# Rattus norvegicus Fcgr1a (High affinity immunoglobulin gamma Fc receptor I)

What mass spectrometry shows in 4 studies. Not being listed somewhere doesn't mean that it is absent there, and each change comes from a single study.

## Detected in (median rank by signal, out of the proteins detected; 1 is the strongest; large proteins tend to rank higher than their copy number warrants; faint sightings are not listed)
* biotube graft	#400 of 1600 (1 study)
* NR8383 cells	#2000 of 6000 (1 study)

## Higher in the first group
* lung tissue of rats | 3 h after oleic acid vs before treatment | 1.8-fold (n=3)
* lung tissue of rats | 6 h after oleic acid vs before treatment | 1.6-fold (n=3)
* spinal cord of adult Sprague-Dawley rats | cryoapplication spinal cord injury site vs intact (15 h) | 2-fold (n=2)

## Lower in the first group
* rat alveolar macrophage NR8383 cells | iE-DAP (24 h) vs untreated | 1.7-fold (n=4)